== Dab Protein disabled, Drosophila melanogaster ==

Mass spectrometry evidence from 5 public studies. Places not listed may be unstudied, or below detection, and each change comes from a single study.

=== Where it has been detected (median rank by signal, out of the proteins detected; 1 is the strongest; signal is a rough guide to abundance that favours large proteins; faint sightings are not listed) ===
  head; #2100 of 5300 (3 studies, 1100 to 2600)
  prepupa; #4400 of 6900 (1 study)

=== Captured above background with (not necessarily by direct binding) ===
  anti-BRP immunoprecipitation vs IgG control — immunoprecipitates from synaptosome preparations of adult Drosophila melanogaster heads — 13x (n=4)